# ppia.S, Peptidyl-prolyl cis-trans isomerase, Xenopus laevis [Q8AVP8]

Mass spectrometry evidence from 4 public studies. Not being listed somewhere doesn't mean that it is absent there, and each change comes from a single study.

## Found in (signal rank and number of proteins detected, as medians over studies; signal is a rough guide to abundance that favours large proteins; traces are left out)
- D11 blastomere	#13 of 430 (1 study)
- animal cap blastomeres	#30 of 740 (1 study)
- oocytes	#240 of 5100 (1 study)

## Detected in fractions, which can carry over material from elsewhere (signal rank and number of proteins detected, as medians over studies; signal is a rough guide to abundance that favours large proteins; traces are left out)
- D11 blastomere, aspirated subcellular portion	#12 of 1200 (1 study)
- egg extract, sucrose gradient fraction	#260 of 2000 (1 study)